# Metabolites identified in human MDA-MB-231 triple-negative breast cancer cells

MDA-MB-231 is a widely used triple-negative breast cancer cell line. Cells carrying either a control shRNA or an shRNA against the histone demethylase KDM2B, which is highly expressed in this cancer type, were washed and extracted with cold methanol. The extracts were analysed by reversed-phase LC-MS/MS in both ionization modes, and compounds were named by matching their fragment spectra to libraries. Control and knockdown cells are considered together here.

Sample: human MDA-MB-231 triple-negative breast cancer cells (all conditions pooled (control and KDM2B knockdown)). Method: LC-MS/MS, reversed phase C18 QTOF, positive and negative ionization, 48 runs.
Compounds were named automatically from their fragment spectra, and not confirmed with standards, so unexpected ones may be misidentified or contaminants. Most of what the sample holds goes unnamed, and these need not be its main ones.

Compound,Runs found in
Pantothenic acid,48/48
S-Adenosylhomocysteine,48/48
FMN,46/48
Citric acid,44/48
Asp-Phe,43/48
Tyrosine,35/48
Val-Tyr,30/48
N-Acetylglutamic acid,27/48
5'-Methylthioadenosine,24/48
ADP,24/48
Arginine,24/48
Glutamine,24/48
Spermine,24/48
Methionine sulfoxide,23/48
Cysteinylglycine,22/48
GDP,22/48
Inosine,22/48
N-Formylkynurenine,22/48
Phosphocholine,22/48
UDP,22/48
AMP,21/48
Kynurenine,21/48
N1-Acetylspermidine,21/48
N6-Succinyl-AMP,21/48
N-Lactoyl-tyrosine,19/48
Nicotinamide,19/48
gamma-Glutamylcysteine,16/48
Methionine,16/48
Spermidine,15/48
Taurine,15/48
Glutamic acid,13/48
N-Acetylputrescine,13/48
Tryptophan,13/48
Val-Glu,13/48
Thr-Phe,12/48
Aminobenzoyl-glutamic acid,11/48
N6-Succinyladenosine,11/48
Indolelactic acid,10/48
pyroGlu-Pro,10/48
Serine,10/48
Phenylalanine,9/48
Glu-Tyr,7/48
Asparaginyl-phenylalanine,6/48
gamma-Glutamylmethionine,5/48
N-Lactoyl-phenylalanine,5/48
Phe-Met,5/48
Serylphenylalanine,5/48
Pseudouridine,4/48
Uracil,4/48
Uric acid,4/48
CAR 2:0,3/48
Glycyl-phenylalanine,3/48
GTP,3/48
Pyridoxal 5'-phosphate,3/48

Several intermediates of methionine and polyamine metabolism appear, including S-adenosylhomocysteine, 5'-methylthioadenosine, spermidine, spermine, N1-acetylspermidine and N-acetylputrescine. The glutathione precursor gamma-glutamylcysteine and the glutathione breakdown product cysteinylglycine were found. Kynurenine and N-formylkynurenine point to tryptophan breakdown through the kynurenine pathway. All samples come from one cell line, so the replicates are repeat cultures rather than separate individuals.